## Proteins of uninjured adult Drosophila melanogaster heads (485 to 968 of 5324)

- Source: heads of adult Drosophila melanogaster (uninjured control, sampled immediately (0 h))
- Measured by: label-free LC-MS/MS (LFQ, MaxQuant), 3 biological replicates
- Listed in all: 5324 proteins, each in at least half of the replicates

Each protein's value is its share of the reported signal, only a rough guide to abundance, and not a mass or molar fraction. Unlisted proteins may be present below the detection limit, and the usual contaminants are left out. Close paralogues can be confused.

roh (Reduction of Rh1, isoform A): 340 ppm; Mfe2 (Peroxisomal multifunctional enzyme type 2): 340 ppm; UQCR-14 (Cytochrome b-c1 complex subunit 7): 340 ppm; RpL23 (Large ribosomal subunit protein uL14): 340 ppm; HIP-R/HIP (Hsc70-interacting protein 2): 340 ppm; didum (Myosin V): 340 ppm; COX6B (Cytochrome c oxidase subunit): 340 ppm; RpL18A (Large ribosomal subunit protein eL20): 340 ppm; ChAT (Choline O-acetyltransferase): 340 ppm; RpS12 (Small ribosomal subunit protein eS12): 340 ppm; RpL13 (Large ribosomal subunit protein eL13): 330 ppm; RpL19 (Large ribosomal subunit protein eL19): 330 ppm; Dmel\CG7781 (CG7781, isoform A): 330 ppm; vig (LD07162p): 330 ppm; Dp1 (Dodeca-satellite-binding protein 1, isoform A): 330 ppm; Unc-115a (Uncoordinated 115a, isoform G): 330 ppm; Fas2 (Fasciclin-2): 330 ppm; Hsp27 (Heat shock protein 27): 330 ppm; Ndf (Cytokine-like nuclear factor N-PAC): 330 ppm; UQCR-Q (Cytochrome b-c1 complex subunit 8): 330 ppm; VhaAC39-1 (V-type proton ATPase subunit d 1): 330 ppm; RpL17 (Large ribosomal subunit protein uL22): 330 ppm; ThrRS (threonine--tRNA ligase): 330 ppm; l(2)01289 (L(2)01289 long form): 330 ppm; Hrb98DE (Heterogeneous nuclear ribonucleoprotein A1): 330 ppm; Inos (Inositol-3-phosphate synthase): 330 ppm; Synj (phosphoinositide 5-phosphatase): 320 ppm; Cpr62Bb (Cuticular protein 62Bb, isoform A): 320 ppm; Gel (Gelsolin): 320 ppm; Sod3 (Extracellular superoxide dismutase [Cu-Zn]): 320 ppm.
RpL13A (Large ribosomal subunit protein uL13): 320 ppm; Flo2 (Flotillin-2): 320 ppm; Tig (Tiggrin): 320 ppm; pr (6-pyruvoyl tetrahydrobiopterin synthase): 320 ppm; oya (Guanylate kinase): 320 ppm; Dmel\CG9577 (Delta(3,5)-Delta(2,4)-dienoyl-CoA isomerase, mitochondrial): 320 ppm; Prx2540-1 (1-cys peroxiredoxin DPx-2540-1): 320 ppm; Flo1 (Flotillin-1): 320 ppm; Cpr97Ea (Cuticular protein 97Ea, isoform B): 310 ppm; rdhB (GH05294p): 310 ppm; bic (Transcription factor BTF3): 310 ppm; Mcr (LD23292p): 310 ppm; Mecr (Enoyl-[acyl-carrier-protein] reductase, mitochondrial): 310 ppm; obst-A (LD43683p): 310 ppm; anon-EST:Posey161 (CG8369, isoform D): 310 ppm; Hsdl2 (Hydroxysteroid dehydrogenase-like protein 2): 310 ppm; Pgd (6-phosphogluconate dehydrogenase, decarboxylating): 310 ppm; P32 (CG6459 protein): 310 ppm; Atat (Alpha-tubulin N-acetyltransferase 1): 310 ppm; Dmel\CG1907 (Mitochondrial 2-oxoglutarate/malate carrier protein): 310 ppm; D1 (Chromosomal protein D1): 310 ppm; Rpn1 (26S proteasome non-ATPase regulatory subunit 2): 310 ppm; zye (Zye): 310 ppm; Glys (Glycogen [starch] synthase): 300 ppm; Ldsdh1 (Short-chain dehydrogenase/reductase 3): 300 ppm; Dmel\CG7409 (CG7409): 300 ppm; Strn-Mlck (Stretchin-Mlck, isoform U): 300 ppm; mgl (Megalin, isoform A): 300 ppm; RpL27A (Large ribosomal subunit protein uL15): 300 ppm; anon-EST:Posey87 (MICOS complex subunit): 300 ppm.
ND-18 (NADH dehydrogenase [ubiquinone] iron-sulfur protein 4, mitochondrial): 300 ppm; Col4a1 (Collagen alpha-1(IV) chain): 300 ppm; Prosalpha6 (Proteasome subunit alpha type-1): 300 ppm; RpL15 (Large ribosomal subunit protein eL15): 300 ppm; Cpr30F (Cuticular protein 30F): 300 ppm; CG1440-RC (CG1440, isoform A): 300 ppm; CG13017 (SAXO downstream of blistered): 290 ppm; RpS11 (Small ribosomal subunit protein uS17): 290 ppm; pug (C-1-tetrahydrofolate synthase, cytoplasmic): 290 ppm; mub (Mushroom-body expressed, isoform G): 290 ppm; Sph35 (Phenoloxidase-activating factor 2): 290 ppm; uzip (Protein unzipped): 290 ppm; Pfas (Phosphoribosylformylglycinamidine synthase): 290 ppm; Swim (GM06507p): 290 ppm; RpS15Aa (Small ribosomal subunit protein uS8A): 290 ppm; Cadps (Calcium-dependent secretion activator): 290 ppm; GCS2alpha (Glucosidase II subunit alpha): 290 ppm; Dmel\CG6512 (CG6512, isoform A): 290 ppm; Dhpr (Dihydropteridine reductase, isoform C): 290 ppm; Cds (Phosphatidate cytidylyltransferase, photoreceptor-specific): 280 ppm; Prosalpha1 (Proteasome subunit alpha type-6): 280 ppm; Akap200 (A-kinase anchor protein 200): 280 ppm; CG7203 (CG7203, isoform B): 280 ppm; Synd (LD46328p): 280 ppm; RpL35A (Large ribosomal subunit protein eL33): 280 ppm; RpL21 (Large ribosomal subunit protein eL21): 280 ppm; IA-2 (GH05223p): 280 ppm; OtopLa (Otopetrin-like a, isoform A): 280 ppm; Treh (Trehalase): 280 ppm; Hibadh (3-hydroxyisobutyrate dehydrogenase, mitochondrial): 280 ppm.
CG3107 (Presequence protease, mitochondrial): 280 ppm; CG4847-RD (CG4847, isoform A): 280 ppm; Scp2 (Calcium-binding protein): 280 ppm; Cpr47Ef (Cuticular protein 47Ef, isoform D): 280 ppm; Usp5 (Ubiquitin carboxyl-terminal hydrolase): 280 ppm; Cyt-b5 (Cytochrome b5): 280 ppm; CCT3 (T-complex protein 1 subunit gamma): 270 ppm; ND-13B (NADH dehydrogenase (Ubiquinone) 13 kDa B subunit): 270 ppm; Rpt1 (26S proteasome regulatory complex subunit p48B): 270 ppm; Fatp (Fatty acid (Long chain) transport protein, isoform A): 270 ppm; RpS15 (40S ribosomal protein S15): 270 ppm; tau (Microtubule-associated protein): 270 ppm; Rpt3 (26S proteasome regulatory complex subunit p48A): 270 ppm; ND-B16.6 (NADH dehydrogenase (Ubiquinone) B16.6 subunit, isoform A): 270 ppm; Gart (Trifunctional purine biosynthetic protein adenosine-3): 270 ppm; bur (Burgundy, isoform B): 270 ppm; jbug (Jitterbug, isoform F): 260 ppm; fau (Protein anoxia up-regulated): 260 ppm; CCT8 (T-complex protein 1 subunit theta): 260 ppm; Hsp67Bc (Heat shock protein 67B3): 260 ppm; Rbcn-3B (Rabconnectin-3B, isoform A): 260 ppm; Cisd (CDGSH iron-sulfur domain protein): 260 ppm; CCT7 (T-complex protein 1 subunit eta): 260 ppm; eIF3a (Eukaryotic translation initiation factor 3 subunit A): 260 ppm; CG30122-RB (GM15464p): 260 ppm; tmod (FI20012p1): 260 ppm; RyR (Ryanodine receptor, isoform E): 260 ppm; Vps13 (Intermembrane lipid transfer protein Vps13): 260 ppm; Ndg (Nidogen): 260 ppm; bor (ATPase family AAA domain-containing protein 3A homolog): 260 ppm.
RpS20 (Small ribosomal subunit protein uS10): 250 ppm; CG42540 (Band 7 protein CG42540): 250 ppm; atilla (Atilla, isoform B): 250 ppm; Arf1 (ADP-ribosylation factor 1): 250 ppm; Sap-r (BcDNA.GH08312): 250 ppm; Dmel\CG9914 (CG9914, isoform A): 250 ppm; 26-29-p (26-29kD-proteinase): 250 ppm; His2A (Histone H2A): 250 ppm; Fim (Fimbrin, isoform A): 250 ppm; GlyRS (Glycine--tRNA ligase): 250 ppm; CG31140-RB (Diacylglycerol kinase): 250 ppm; AlaRS (Alanine--tRNA ligase, cytoplasmic): 250 ppm; Sh3beta (Sh3beta, isoform D): 250 ppm; CCT2 (T-complex protein 1 subunit beta): 250 ppm; Inx2 (Innexin inx2): 250 ppm; Fkbp59 (FK506-binding protein 59): 250 ppm; sea (Citrate transport protein): 250 ppm; HmgZ (High mobility group protein Z): 250 ppm; smt3 (Small ubiquitin-related modifier): 250 ppm; alphaCOP (Coatomer subunit alpha): 250 ppm; RpL27 (60S ribosomal protein L27): 240 ppm; verm-RC (GH05968p): 240 ppm; BEST:GH25016 (RE42475p): 240 ppm; SerRS (serine--tRNA ligase): 240 ppm; Uch (Ubiquitin carboxyl-terminal hydrolase): 240 ppm; scrib (Protein lap4): 240 ppm; CG12858 (Jet fuel, isoform A): 240 ppm; Top2 (DNA topoisomerase 2): 240 ppm; Est-6 (Esterase-6): 240 ppm; Lac (Lachesin): 240 ppm.
RpL34b (Large ribosomal subunit protein eL34): 240 ppm; FeCh (Ferrochelatase, mitochondrial): 240 ppm; Dmel\CG10237 (MIP27352p): 240 ppm; Plc21C (1-phosphatidylinositol 4,5-bisphosphate phosphodiesterase classes I and II): 240 ppm; Arlr (Endoribonuclease Arlr): 240 ppm; l(2)k09913 (Lethal (2) k09913, isoform G): 240 ppm; stnA (Protein stoned-A): 240 ppm; RpL31 (Large ribosomal subunit protein eL31): 240 ppm; Dmel\CG1236 (Glyoxylate reductase/hydroxypyruvate reductase): 240 ppm; veli (Protein lin-7 homolog): 240 ppm; RpS23 (Small ribosomal subunit protein uS12): 240 ppm; Prosalpha3 (Proteasome subunit alpha type-4): 240 ppm; CG13022 (IP06532p): 240 ppm; RpS24 (40S ribosomal protein S24): 240 ppm; Nt5b (5' nucleotidase B, isoform E): 230 ppm; CCT6 (Chaperonin containing TCP1 subunit 6): 230 ppm; Rm62 (ATP-dependent RNA helicase p62): 230 ppm; sqd (RNA-binding protein squid): 230 ppm; Aldh-III (Aldehyde dehydrogenase): 230 ppm; Fdh (Alcohol dehydrogenase class-3): 230 ppm; Prosalpha4 (Proteasome subunit alpha type-7-1): 230 ppm; CT19744 (Uncharacterized protein, isoform A): 230 ppm; frm (Farmer, isoform H): 230 ppm; CG1371 (LD47325p): 230 ppm; Ide (Insulin-degrading enzyme): 230 ppm; Vha100-2 (V-type proton ATPase subunit a): 230 ppm; ND-PDSW (CG8844 protein): 230 ppm; Dmel\CG6028 (GH23390p): 230 ppm; Nacalpha (Nascent polypeptide-associated complex subunit alpha): 230 ppm; Rpt5 (26S proteasome regulatory complex subunit p50): 230 ppm.
CG11005 (LD44221p): 230 ppm; RpS9 (Small ribosomal subunit protein uS4): 230 ppm; Idgf2 (Chitinase-like protein Idgf2): 230 ppm; CNBP (CCHC-type zinc finger nucleic acid binding protein): 230 ppm; CG3961-RD (CG3961, isoform D): 230 ppm; Rpn8 (26S proteasome non-ATPase regulatory subunit 7): 230 ppm; coro (Coronin): 230 ppm; pzg (LD15904p): 230 ppm; eIF2gamma (Eukaryotic translation initiation factor 2 subunit 3): 230 ppm; alpha-Est7 (Carboxylic ester hydrolase): 220 ppm; Galphas (G protein alpha s subunit): 220 ppm; Nup358 (E3 SUMO-protein ligase RanBP2): 220 ppm; Dmel\CG10132 (GH25853p): 220 ppm; GC1 (Glutamate carrier 1, isoform A): 220 ppm; CkIIalpha (Casein kinase II subunit alpha): 220 ppm; Pur-alpha (LD15002p): 220 ppm; ND-B22 (NADH dehydrogenase [ubiquinone] 1 beta subcomplex subunit 9): 220 ppm; Dmel\CG6055 (CG6055, isoform A): 220 ppm; Rab2 (Ras-related protein Rab-2): 220 ppm; SP170 (Peptidase S1 domain-containing protein): 220 ppm; CG43340 (Myosin-7a binding protein, isoform Q): 220 ppm; Prosalpha5 (Proteasome subunit alpha type-5): 220 ppm; Karybeta3 (FI07923p): 220 ppm; Ahcy (Adenosylhomocysteinase): 220 ppm; PeriA (LD20793p): 220 ppm; nonA (Protein no-on-transient A): 220 ppm; Taldo (Probable transaldolase): 220 ppm; Cdep (Chondrocyte-derived ezrin-like domain containing protein, isoform G): 220 ppm; Cpr56F (Cuticular protein 56F): 220 ppm; EG:25E8.1 (CG2918, isoform A): 220 ppm.
Dmel\CG4611 (RE45108p): 220 ppm; Dmel\CG31195 (MIP05539p): 220 ppm; Pkc98E (Protein kinase C): 220 ppm; ScpX (Sterol carrier protein x): 210 ppm; Ak2 (Adenylate kinase 2): 210 ppm; Lcp65Ac (Cuticle protein DCP2): 210 ppm; ALiX (ALG-2 interacting protein X): 210 ppm; RpS19a (Small ribosomal subunit protein eS19A): 210 ppm; Rpt2 (26S proteasome regulatory subunit 4): 210 ppm; GILT1 (GILT-like protein 1): 210 ppm; nrv1 (Sodium/potassium-transporting ATPase subunit beta-1): 210 ppm; GCR1 (RE35358p): 210 ppm; CG10186-RA (Hig-anchoring scaffold protein, isoform A): 210 ppm; CT12127 (CG3609, isoform A): 210 ppm; speck (Arylalkylamine N-acetyltransferase 1): 210 ppm; Pax (LD06038p): 210 ppm; bel (ATP-dependent RNA helicase bel): 210 ppm; Lon (Lon protease homolog, mitochondrial): 210 ppm; Spn88Ea (Serine protease inhibitor 88Ea): 210 ppm; Sar1 (small monomeric GTPase): 210 ppm; CG5946-RB (NADH-cytochrome b5 reductase): 210 ppm; Vha14-1 (V-type proton ATPase subunit F 1): 210 ppm; cpx (Complexin): 210 ppm; CLIP-190 (Restin homolog): 210 ppm; CG33303-RA (Dolichyl-diphosphooligosaccharide--protein glycosyltransferase subunit 1): 210 ppm; RpL12 (Large ribosomal subunit protein uL11): 210 ppm; Mtch (LD43650p): 210 ppm; c12.2 (C12.2, isoform A): 210 ppm; flw (Serine/threonine-protein phosphatase beta isoform): 210 ppm; mts (Serine/threonine-protein phosphatase PP2A): 210 ppm.
Df31 (Anon1A4): 200 ppm; PlexA (Plexin A, isoform A): 200 ppm; RpS10b (Small ribosomal subunit protein eS10B): 200 ppm; cPges (Cytosolic Prostaglandin E synthase): 200 ppm; lig (Protein lingerer): 200 ppm; CalpA (Calpain-A): 200 ppm; Hsp26 (Heat shock protein 26): 200 ppm; OstDelta (Oligosaccharide transferase delta subunit, isoform B): 200 ppm; eEF1delta (Probable elongation factor 1-delta): 200 ppm; Eb1 (Eb1, isoform A): 200 ppm; Rab3 (Ras-related protein Rab-3): 200 ppm; lectin-28C (Lectin type C): 200 ppm; Trx2 (Thioredoxin-2): 200 ppm; prtp (Thioredoxin domain-containing protein 5 homolog): 200 ppm; CCT5 (T-complex protein 1 subunit epsilon): 200 ppm; ND-B14.5B (NADH dehydrogenase [ubiquinone] 1 subunit C2): 200 ppm; Prosalpha7 (Proteasome subunit alpha type-3): 200 ppm; cl (Clot protein): 190 ppm; CG1674 (CG1674, isoform E): 190 ppm; Sfxn2 (Sideroflexin-2): 190 ppm; Dmel\CG8149 (LD31448p): 190 ppm; RpL23A (Ribosomal protein L23a): 190 ppm; SdhC (RH44771p): 190 ppm; mRpL13 (Leukotriene A(4) hydrolase): 190 ppm; RhoGEF2 (Rho guanine nucleotide exchange factor 2, isoform E): 190 ppm; me31B (ATP-dependent RNA helicase me31b): 190 ppm; RhoGAP100F (Rho GTPase-activating protein 100F): 190 ppm; zormin (Zormin, isoform I): 190 ppm; Rbp (RIM-binding protein, isoform J): 190 ppm; PI4KIIIalpha (Phosphatidylinositol 4-kinase III alpha, isoform C): 190 ppm.
Acat1 (Acetyl-CoA acetyltransferase 1, isoform A): 190 ppm; Drat (CG1600-PA): 190 ppm; CCT1 (T-complex protein 1 subunit alpha): 190 ppm; Nrx-1 (Neurexin 1): 190 ppm; ND-13A (NADH dehydrogenase [ubiquinone] iron-sulfur protein 6, mitochondrial): 190 ppm; RpL10Ab (Large ribosomal subunit protein uL1): 190 ppm; Cka (Connector of kinase to AP-1, isoform G): 190 ppm; Dmel\CG8888 (GH26015p): 190 ppm; BaraA2 (Baramicin A2): 190 ppm; CG4829-RA (CG4829, isoform D): 190 ppm; Spn43Ab (Serpin, putative): 190 ppm; Tsf2 (Transferrin 2): 190 ppm; CG15515 (RE21592p): 190 ppm; mfas (MIP15217p): 190 ppm; CG4467 (CG4467, isoform B): 190 ppm; RpS17 (Small ribosomal subunit protein eS17): 190 ppm; serp (FI03450p): 190 ppm; CG5044-RB (3-hydroxyisobutyryl-CoA hydrolase, mitochondrial): 190 ppm; ras (Inosine-5'-monophosphate dehydrogenase): 190 ppm; Cdlc2/ctp (Dynein light chain 2, cytoplasmic): 190 ppm; Cyp4g1 (Cytochrome P450 4g1): 190 ppm; CG1910 (CG1910, isoform A): 190 ppm; sm (Smooth, isoform U): 190 ppm; GluProRS (Bifunctional glutamate/proline--tRNA ligase): 190 ppm; Pxd (Peroxidase): 180 ppm; Letm1 (Mitochondrial proton/calcium exchanger protein): 180 ppm; Pp1alpha-96A (Serine/threonine-protein phosphatase alpha-1 isoform): 180 ppm; VAChT (Vesicular acetylcholine transporter): 180 ppm; Ref1 (LD24793p): 180 ppm; CadN (Neural-cadherin): 180 ppm.
eIF4G (Eukaryotic translation initiation factor 4G, isoform B): 180 ppm; Dmel\CG8613 (RE10908p): 180 ppm; Aats-val (Valyl-tRNA synthetase, isoform C): 180 ppm; GS (Glutathione synthetase): 180 ppm; Dmel\CG3088 (GH14734p): 180 ppm; Ak1 (Adenylate kinase 1): 180 ppm; RpLP2 (Large ribosomal subunit protein P2): 180 ppm; grsm (AT31511p): 180 ppm; CT18564 (CG5945, isoform A): 180 ppm; RpL24 (Large ribosomal subunit protein eL24): 180 ppm; rl (Mitogen-activated protein kinase ERK-A): 180 ppm; eIF3b (Eukaryotic translation initiation factor 3 subunit B): 180 ppm; CG31030-RA (VhaAC45-related protein, isoform A): 180 ppm; Cpr50Cb (Cuticular protein 50Cb): 180 ppm; bero (UPAR/Ly6 domain-containing protein bero): 180 ppm; Rcc1 (Regulator of chromosome condensation): 180 ppm; Prosbeta2 (Proteasome subunit beta type): 180 ppm; RpL32 (Large ribosomal subunit protein eL32): 180 ppm; Cand1 (Cullin-associated NEDD8-dissociated protein 1): 180 ppm; cass (Apoptosis inhibitor 5 homolog): 180 ppm; Ublcp1 (Ubiquitin-like domain-containing CTD phosphatase 1): 180 ppm; Act42A (Actin-42A): 180 ppm; Sucb (Succinate--CoA ligase): 180 ppm; eIF2A (Eukaryotic translation initiation factor 2A): 180 ppm; rad (Radish, isoform L): 180 ppm; Dmel\CG7646 (CG7646, isoform A): 180 ppm; Tep2 (Thioester-containing protein 2, isoform B): 180 ppm; CCT4 (T-complex protein 1 subunit delta): 170 ppm; metro (GH12103p): 170 ppm; mmd (Mind-meld, isoform F): 170 ppm.
eIF3c (Eukaryotic translation initiation factor 3 subunit C): 170 ppm; CG13497 (RE18590p): 170 ppm; Rpn6 (26S proteasome non-ATPase regulatory subunit 11): 170 ppm; Rpn3 (Probable 26S proteasome non-ATPase regulatory subunit 3): 170 ppm; EG:22E5.5 (EG:22E5.5 protein): 170 ppm; beta'COP (Coatomer subunit beta'): 170 ppm; ND-ASHI (NADH dehydrogenase [ubiquinone] 1 beta subcomplex subunit 8, mitochondrial): 170 ppm; RpL30 (Large ribosomal subunit protein eL30): 170 ppm; CG18067 (CG18067 protein): 170 ppm; Gp210 (Nuclear pore membrane glycoprotein 210): 170 ppm; CG5873 (Curly Su): 170 ppm; rdgC (Serine/threonine-protein phosphatase rdgC): 170 ppm; Dek (Dek, isoform A): 170 ppm; CG9480 (Uncharacterized protein, isoform A): 170 ppm; Dmel\CG11267 (10 kDa heat shock protein, mitochondrial): 170 ppm; CG8399 (Putative ferric-chelate reductase 1 homolog): 170 ppm; gammaSnap1 (Gamma-soluble NSF attachment protein): 170 ppm; sn (Protein singed): 170 ppm; Cyp313a1 (Probable cytochrome P450 313a1): 170 ppm; Clc (Clathrin light chain): 170 ppm; CG4572-RC (Carboxypeptidase): 170 ppm; Cyp28d1 (Probable cytochrome P450 28d1): 170 ppm; CG34205-RA (Cuticle protein 16.5-like): 170 ppm; Apoltp (Apolipoprotein lipid transfer particle): 170 ppm; yellow-e (RE55542p): 170 ppm; CG10576 (Uncharacterized protein, isoform A): 170 ppm; Arp1 (Actin-related protein 1): 170 ppm; ND-B17.2 (NADH dehydrogenase [ubiquinone] 1 alpha subcomplex subunit 12): 170 ppm; Pfrx (6-phosphofructo-2-kinase, isoform A): 160 ppm; yps (LD37574p): 160 ppm.
Srlp (LP03547p): 160 ppm; Cpr49Ab (IP09958p): 160 ppm; CG7888-RB (CG7888, isoform A): 160 ppm; Psat (Phosphoserine aminotransferase): 160 ppm; Mdr65 (Multidrug resistance protein homolog 65): 160 ppm; CG9331-RA (CG9331, isoform B): 160 ppm; tnc (Tenectin isoform 1): 160 ppm; bchs (Blue cheese): 160 ppm; glob1 (Globin): 160 ppm; Jhbp14 (BcDNA.GH05536): 160 ppm; elav (Protein elav): 160 ppm; Tomosyn (Tomosyn, isoform C): 160 ppm; Prosbeta6 (Proteasome subunit beta type-1): 160 ppm; Dmel\CG6983 (CG6983, isoform A): 160 ppm; Dmel\CG34247 (GEO11093p1): 160 ppm; Tom40 (Mitochondrial import receptor subunit TOM40 homolog 1): 160 ppm; vari (RE31492p): 160 ppm; alpha-Cat (Catenin alpha): 160 ppm; CaBP1 (Protein disulfide-isomerase A6 homolog): 160 ppm; PIP4K (Phosphatidylinositol 5-phosphate 4-kinase, isoform A): 160 ppm; CtBP (C-terminal binding protein, isoform F): 160 ppm; CT16527 (CG5397, isoform A): 160 ppm; Act88F (Actin, indirect flight muscle): 160 ppm; Cp190 (Centrosome-associated zinc finger protein Cp190): 160 ppm; alt (Aluminum tubes, isoform G): 160 ppm; Sfxn1-3 (Sideroflexin-1-3): 160 ppm; CG11980 (Uncharacterized protein, isoform A): 160 ppm; Nap1 (LD21576p): 160 ppm; CG17273-RA (Adenylosuccinate synthetase): 160 ppm; Prosbeta1 (Proteasome subunit beta type): 160 ppm.
rin (AT27578p): 160 ppm; BcDNA:RH08259 (GEO12865p1): 160 ppm; Tao (Serine/threonine-protein kinase Tao): 160 ppm; Dmel\CG13722 (Uncharacterized protein): 160 ppm; Glycogenin (Glycogenin, isoform E): 160 ppm; Dmel\CG12065 (GH15213p): 160 ppm; Mipp1 (Multiple inositol polyphosphate phosphatase 1): 160 ppm; Dmel\CG13928 (GH11843p): 150 ppm; Hrb87F (Heterogeneous nuclear ribonucleoprotein 87F): 150 ppm; CG7675-RB (CG7675, isoform A): 150 ppm; Rpn5 (GH11341p): 150 ppm; His3.3B/His3.3A (Histone H3.3B): 150 ppm; Dmel\CG13887 (Endoplasmic reticulum transmembrane protein): 150 ppm; CG1354 (Obg-like ATPase 1): 150 ppm; CG8547 (CG8547, isoform C): 150 ppm; rump (FI21236p1): 150 ppm; Uggt (UDP-glucose:glycoprotein glucosyltransferase): 150 ppm; fne (Found in neurons, isoform D): 150 ppm; dj-1beta (Protein dj-1beta): 150 ppm; UQCR-11 (Cytochrome b-c1 complex subunit 6): 150 ppm; Moca-cyp (Moca-cyp, isoform A): 150 ppm; Rpn13 (Proteasomal ubiquitin receptor ADRM1 homolog): 150 ppm; Rab11 (Rab11): 150 ppm; UK114 (RutC family protein UK114): 150 ppm; Dmel\CG17919 (GH14494p): 150 ppm; Caf1-55 (Chromatin assembly factor 1 p55 subunit): 150 ppm; fon (Fondue, isoform B): 150 ppm; ND-20 (Probable NADH dehydrogenase [ubiquinone] iron-sulfur protein 7, mitochondrial): 150 ppm; CG9132 (NECAP-like protein CG9132): 150 ppm; Dmel\CG4115 (LD12305p): 150 ppm.
Uev1A (GEO06356p1): 150 ppm; Septin2 (Septin-2): 150 ppm; Rpn10 (26S proteasome non-ATPase regulatory subunit 4): 150 ppm; Pkc53E (Protein kinase C, brain isozyme): 150 ppm; Nipsnap (Protein NipSnap): 150 ppm; Rpn7 (26S proteasome non-ATPase regulatory subunit 6): 150 ppm; Dmel\CG5023 (GH21596p): 150 ppm; Dmel\CG1635 (LD44914p): 150 ppm; nemy (Glutaminase, isoform E): 150 ppm; unc-104 (Kinesin-like protein unc-104): 150 ppm; nrm (Neuromusculin, isoform E): 150 ppm; poe (Protein purity of essence): 150 ppm; Usp7 (Ubiquitin carboxyl-terminal hydrolase 7): 150 ppm; Cyp9f2 (Probable cytochrome P450 9f2): 150 ppm; Sec61alpha (DSec61alpha): 150 ppm; Uch-L5 (Ubiquitin carboxyl-terminal hydrolase): 150 ppm; gish (Gilgamesh, isoform L): 150 ppm; eIF2alpha (Eukaryotic translation initiation factor 2 subunit 1): 150 ppm; Klc (Kinesin light chain): 150 ppm; Rbp2: 150 ppm; l(2)34Fc (Defense protein l(2)34Fc): 150 ppm; Dmel\CG32017 (FI18814p1): 150 ppm; Ncc69 (Sodium chloride cotransporter 69, isoform C): 150 ppm; SF2 (LD40489p): 150 ppm; OtopLc (Proton channel OtopLc): 150 ppm; tral (GH08269p): 150 ppm; Dmel\CG4729 (CG4729, isoform A): 150 ppm; Tsp5D (Tetraspanin): 150 ppm; Nsf2 (Vesicle-fusing ATPase 2): 140 ppm; Sply (Sphingosine-1-phosphate lyase): 140 ppm.
MSBP (LD12946p): 140 ppm; CG11779 (Mitochondrial import inner membrane translocase subunit TIM44): 140 ppm; Rab3-GEF (Rab3 GDP-GTP exchange factor, isoform K): 140 ppm; Nrt (Neurotactin): 140 ppm; CT16297 (CG5080, isoform A): 140 ppm; l(3)03670 (Lethal (3) 03670): 140 ppm; CG32352 (Uncharacterized protein, isoform H): 140 ppm; DmRH5 (RNA helicase): 140 ppm; jar (Myosin heavy chain 95F): 140 ppm; cpa (F-actin-capping protein subunit alpha): 140 ppm; Adgf-D (Adenosine deaminase-related growth factor D): 140 ppm; Rpt4 (Regulatory particle triple-A ATPase 4): 140 ppm; Lsd-2 (Lipid storage droplet-2, isoform B): 140 ppm; Aldh7A1 (aldehyde dehydrogenase (NAD(+))): 140 ppm; Dmel\CG15894 (Uncharacterized protein, isoform B): 140 ppm; HmgD (High mobility group protein D): 140 ppm; bsk (Stress-activated protein kinase JNK): 140 ppm; Pi4KIIalpha (Phosphatidylinositol 4-kinase alpha type II): 140 ppm; colt (Congested-like trachea protein): 140 ppm; hoe1 (FI04465p): 140 ppm; wdb (Serine/threonine protein phosphatase 2A regulatory subunit): 140 ppm; CAP (CAP, isoform V): 140 ppm; Obp56d (General odorant-binding protein 56d): 140 ppm; Pka-R1 (cAMP-dependent protein kinase type I regulatory subunit): 140 ppm; Mgtor (Nucleoprotein TPR): 140 ppm; Cyt-b5-r (Cytochrome b5-related protein): 140 ppm; glo (AT27789p): 140 ppm; Dmel\CG10512 (SD05439p1): 140 ppm; RpS27 (40S ribosomal protein S27): 140 ppm; cv-d (Crossveinless d): 140 ppm.
mor (Brahma associated protein 155 kDa): 140 ppm; Ost48 (Dolichyl-diphosphooligosaccharide--protein glycosyltransferase 48 kDa subunit): 140 ppm; Sec23 (Secretory 23, isoform A): 140 ppm; Dmel\CG42258 (RE29468p): 140 ppm.